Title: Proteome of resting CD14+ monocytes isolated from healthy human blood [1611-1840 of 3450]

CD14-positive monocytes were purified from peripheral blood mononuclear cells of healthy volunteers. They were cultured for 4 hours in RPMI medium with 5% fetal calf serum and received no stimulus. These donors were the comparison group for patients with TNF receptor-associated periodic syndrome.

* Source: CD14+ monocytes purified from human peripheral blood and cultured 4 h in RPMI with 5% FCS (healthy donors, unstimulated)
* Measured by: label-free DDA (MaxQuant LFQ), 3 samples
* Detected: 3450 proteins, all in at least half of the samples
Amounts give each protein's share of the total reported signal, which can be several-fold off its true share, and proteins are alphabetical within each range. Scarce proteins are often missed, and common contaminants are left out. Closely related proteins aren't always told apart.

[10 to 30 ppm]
gene	name
ABHD10	Palmitoyl-protein thioesterase ABHD10, mitochondrial
ABRAXAS2	BRISC complex subunit Abraxas 2
ACSS2	Acetyl-coenzyme A synthetase, cytoplasmic
ADISSP	Adipose-secreted signaling protein
AHSA1	Activator of 90 kDa heat shock protein ATPase homolog 1
AK3	GTP:AMP phosphotransferase AK3, mitochondrial
AKAP8	A-kinase anchor protein 8
ALAD	Delta-aminolevulinic acid dehydratase
ALDH3B1	Aldehyde dehydrogenase family 3 member B1
ALDH6A1	Methylmalonate-semialdehyde/malonate-semialdehyde dehydrogenase [acylating], mitochondrial
ARHGAP27	Rho GTPase-activating protein 27
ARHGAP9	Rho GTPase-activating protein 9
ATP5MF	ATP synthase F(0) complex subunit f, mitochondrial
ATXN3	Ataxin-3
BAZ1B	Tyrosine-protein kinase BAZ1B
BMP2K	BMP-2-inducible protein kinase
BORCS7	BLOC-1-related complex subunit 7
CARS1	Cysteine--tRNA ligase, cytoplasmic
CASP8	Caspase-8
CBL	E3 ubiquitin-protein ligase CBL
CCDC47	PAT complex subunit CCDC47
CCDC93	Coiled-coil domain-containing protein 93
CD48	CD48 antigen
CDK12	Cyclin-dependent kinase 12
CDKN1A	Cyclin-dependent kinase inhibitor 1
CENPE	Centromere-associated protein E
CERT1	Ceramide transfer protein
CHMP6	Charged multivesicular body protein 6
CHP1	Calcineurin B homologous protein 1
CHRAC1	Chromatin accessibility complex protein 1
CKAP5	Cytoskeleton-associated protein 5
CLEC12A	C-type lectin domain family 12 member A
CLIP1	CAP-Gly domain-containing linker protein 1
CMTM6	CKLF-like MARVEL transmembrane domain-containing protein 6
CNP	2',3'-cyclic-nucleotide 3'-phosphodiesterase
COMMD3	COMM domain-containing protein 3
CRAT	Carnitine O-acetyltransferase
CRLF3	Cytokine receptor-like factor 3
CSDE1	Cold shock domain-containing protein E1
CSNK2B	Casein kinase II subunit beta
CTNNA1	Catenin alpha-1
CTNNBL1	Beta-catenin-like protein 1
CTSH	Pro-cathepsin H
DCK	Deoxycytidine kinase
DCPS	m7GpppX diphosphatase
DCXR	L-xylulose reductase
DDAH2	Putative hydrolase DDAH2
DOCK11	Dedicator of cytokinesis protein 11
DTX3L	E3 ubiquitin-protein ligase DTX3L
ECPAS	Proteasome adapter and scaffold protein ECM29
EVL	Ena/VASP-like protein
FAM50A	Protein FAM50A
FAM98B	Protein FAM98B
FCGR2A	Low affinity immunoglobulin gamma Fc region receptor II-a
GABARAP	Gamma-aminobutyric acid receptor-associated protein
GALT	Galactose-1-phosphate uridylyltransferase
GBE1	1,4-alpha-glucan-branching enzyme
GBP2	Guanylate-binding protein 2
GCLC	Glutamate--cysteine ligase catalytic subunit
GGCT	Gamma-glutamylcyclotransferase
GGH	Gamma-glutamyl hydrolase
GIMAP8	GTPase IMAP family member 8
GLB1	Beta-galactosidase
GLO1	Lactoylglutathione lyase
GMPS	GMP synthase [glutamine-hydrolyzing]
GNAQ	Guanine nucleotide-binding protein G(q) subunit alpha
GOLGA3	Golgin subfamily A member 3
GOLGB1	Golgin subfamily B member 1
GPSM3	G-protein-signaling modulator 3
GRPEL1	GrpE protein homolog 1, mitochondrial
GSDMD	Gasdermin-D
GUSB	Beta-glucuronidase
HDGFL2	Hepatoma-derived growth factor-related protein 2
HGS	Hepatocyte growth factor-regulated tyrosine kinase substrate
HIBCH	3-hydroxyisobutyryl-CoA hydrolase, mitochondrial
HIGD1A	HIG1 domain family member 1A, mitochondrial
HIP1	Huntingtin-interacting protein 1
HLA-DPB1	HLA class II histocompatibility antigen, DP beta 1 chain
HM13	Signal peptide peptidase
HPCAL1/HPCA	Hippocalcin-like protein 1
HTATSF1	17S U2 SnRNP complex component HTATSF1
IGBP1	Immunoglobulin-binding protein 1
IGF2R	Cation-independent mannose-6-phosphate receptor
INPPL1	Phosphatidylinositol 3,4,5-trisphosphate 5-phosphatase 2
IRF2BP2	Interferon regulatory factor 2-binding protein 2
IRF5	Interferon regulatory factor 5
IVD	Isovaleryl-CoA dehydrogenase, mitochondrial
KIAA0513	Uncharacterized protein KIAA0513
KLC1	Kinesin light chain 1
LACTB	Serine beta-lactamase-like protein LACTB, mitochondrial
LARS1	Leucine--tRNA ligase, cytoplasmic
LGALS9	Galectin-9
LIMD1	LIM domain-containing protein 1
LMAN1	Protein ERGIC-53
LNPEP	Leucyl-cystinyl aminopeptidase
LONP1	Lon protease homolog, mitochondrial
LSM2	U6 snRNA-associated Sm-like protein LSm2
LSM8	U6 snRNA-associated Sm-like protein LSm8
LTB4R	Leukotriene B4 receptor 1
MBNL1	Muscleblind-like protein 1
MCM3	DNA replication licensing factor MCM3
MCM7	DNA replication licensing factor MCM7
MCRIP1	Mapk-regulated corepressor-interacting protein 1
MIA3	Transport and Golgi organization protein 1 homolog
MMP9	Matrix metalloproteinase-9
MOGS	Mannosyl-oligosaccharide glucosidase
MPP1	55 kDa erythrocyte membrane protein
MRPL44	Large ribosomal subunit protein mL44
MTMR14	Phosphatidylinositol-3,5-bisphosphate 3-phosphatase MTMR14
MTREX	Exosome RNA helicase MTR4
MX2	Interferon-induced GTP-binding protein Mx2
MYCBP	c-Myc-binding protein
NAA10	N-alpha-acetyltransferase 10
NAPG	Gamma-soluble NSF attachment protein
NBEAL2	Neurobeachin-like protein 2
NCEH1	Neutral cholesterol ester hydrolase 1
NCLN	BOS complex subunit NCLN
NDUFA13	NADH dehydrogenase [ubiquinone] 1 alpha subcomplex subunit 13
NDUFA4	Cytochrome c oxidase subunit NDUFA4
NDUFAB1	Acyl carrier protein, mitochondrial
NDUFB1	NADH dehydrogenase [ubiquinone] 1 beta subcomplex subunit 1
NDUFS5	NADH dehydrogenase [ubiquinone] iron-sulfur protein 5
NDUFV1	NADH dehydrogenase [ubiquinone] flavoprotein 1, mitochondrial
NELFE	Negative elongation factor E
NIPSNAP2	Protein NipSnap homolog 2
NPC2	NPC intracellular cholesterol transporter 2
NQO2	Ribosyldihydronicotinamide dehydrogenase [quinone]
NUDT21	Cleavage and polyadenylation specificity factor subunit 5
NUFIP2	FMR1-interacting protein NUFIP2
NUP35	Nucleoporin NUP35
NUP93	Nuclear pore complex protein Nup93
NUP98	Nuclear pore complex protein Nup98-Nup96
OAS3	2'-5'-oligoadenylate synthase 3
OXSR1	Serine/threonine-protein kinase OSR1
PAFAH1B3	Platelet-activating factor acetylhydrolase IB subunit alpha1
PEF1	Peflin
PGP	Glycerol-3-phosphate phosphatase
PIK3AP1	Phosphoinositide 3-kinase adapter protein 1
PIK3R1	Phosphatidylinositol 3-kinase regulatory subunit alpha
PITPNA	Phosphatidylinositol transfer protein alpha isoform
PLPBP	Pyridoxal phosphate homeostasis protein
PLRG1	Pleiotropic regulator 1
PLXNB2	Plexin-B2
PPT1	Palmitoyl-protein thioesterase 1
PRMT5	Protein arginine N-methyltransferase 5
PRPF3	U4/U6 small nuclear ribonucleoprotein Prp3
PRPF4	U4/U6 small nuclear ribonucleoprotein Prp4
PRPS1	Ribose-phosphate pyrophosphokinase 1
PSMB9	Proteasome subunit beta type-9
PSMD12	26S proteasome non-ATPase regulatory subunit 12
PSMD14	26S proteasome non-ATPase regulatory subunit 14
PTBP3	Polypyrimidine tract-binding protein 3
PTPN18	Tyrosine-protein phosphatase non-receptor type 18
PURA	Transcriptional activator protein Pur-alpha
QARS1	Glutamine--tRNA ligase
QDPR	Dihydropteridine reductase
RAB6A	Ras-related protein Rab-6A
RANBP3	Ran-binding protein 3
RBM10	RNA-binding protein 10
RBM15	RNA-binding protein 15
REPS1	RalBP1-associated Eps domain-containing protein 1
RNASE2	Non-secretory ribonuclease
RNASEH2C	Ribonuclease H2 subunit C
RNF40	E3 ubiquitin-protein ligase BRE1B
RPA2	Replication protein A 32 kDa subunit
RPA3	Replication protein A 14 kDa subunit
RPL35A	Large ribosomal subunit protein eL33
RPL37A	Large ribosomal subunit protein eL43
RPL38	Large ribosomal subunit protein eL38
SCAMP2	Secretory carrier-associated membrane protein 2
SCPEP1	Retinoid-inducible serine carboxypeptidase
SEC24C	Protein transport protein Sec24C
SEC61B	Protein transport protein Sec61 subunit beta
SEC62	Translocation protein SEC62
SELENOF	Selenoprotein F
SELPLG	P-selectin glycoprotein ligand 1
SF3B4	Splicing factor 3B subunit 4
SF3B5	Splicing factor 3B subunit 5
SLC25A11	Mitochondrial 2-oxoglutarate/malate carrier protein
SLTM	SAFB-like transcription modulator
SMAD2/SMAD3	Mothers against decapentaplegic homolog 2
Snrpb	Small nuclear ribonucleoprotein-associated protein B
SNRPE	Small nuclear ribonucleoprotein E
SNTB1	Beta-1-syntrophin
SP1	Transcription factor Sp1
SPG21	Maspardin
SRM	Spermidine synthase
SSR3	Translocon-associated protein subunit gamma
STAB1	Stabilin-1
STAM2	Signal transducing adapter molecule 2
STAT3	Signal transducer and activator of transcription 3
STAT6	Signal transducer and activator of transcription 6
STRN4	Striatin-4
STT3A	Dolichyl-diphosphooligosaccharide--protein glycosyltransferase subunit STT3A
STX4	Syntaxin-4
STX5	Syntaxin-5
SUMO1	Small ubiquitin-related modifier 1
TACC3	Transforming acidic coiled-coil-containing protein 3
TAPBP	Tapasin
TARDBP	TAR DNA-binding protein 43
TARS1	Threonine--tRNA ligase 1, cytoplasmic
TBC1D5	TBC1 domain family member 5
TERF2IP	Telomeric repeat-binding factor 2-interacting protein 1
TGFBI	Transforming growth factor-beta-induced protein ig-h3
THOC1	THO complex subunit 1
TLR2	Toll-like receptor 2
TNFRSF1B	Tumor necrosis factor receptor superfamily member 1B
TOM1L2	TOM1-like protein 2
TP53RK	EKC/KEOPS complex subunit TP53RK
TSNAX	Translin-associated protein X
TXN2	Thioredoxin, mitochondrial
TXNRD2	Thioredoxin reductase 2, mitochondrial
U2SURP	U2 snRNP-associated SURP motif-containing protein
UBE2D3	Ubiquitin-conjugating enzyme E2 D3
UBE2M	NEDD8-conjugating enzyme Ubc12
UBE2V1	Ubiquitin-conjugating enzyme E2 variant 1
UBR4	E3 ubiquitin-protein ligase UBR4
UFL1	E3 UFM1-protein ligase 1
USP3	Ubiquitin carboxyl-terminal hydrolase 3
USP8	Ubiquitin carboxyl-terminal hydrolase 8
VCAN	Versican core protein
VTI1B	Vesicle transport through interaction with t-SNAREs homolog 1B
WASHC4	WASH complex subunit 4
WDR37	WD repeat-containing protein 37
WDR5	WD repeat-containing protein 5
XPO7	Exportin-7
YKT6	Synaptobrevin homolog YKT6
ZC3H15	Zinc finger CCCH domain-containing protein 15
ZEB2	Zinc finger E-box-binding homeobox 2
ZNF326	DBIRD complex subunit ZNF326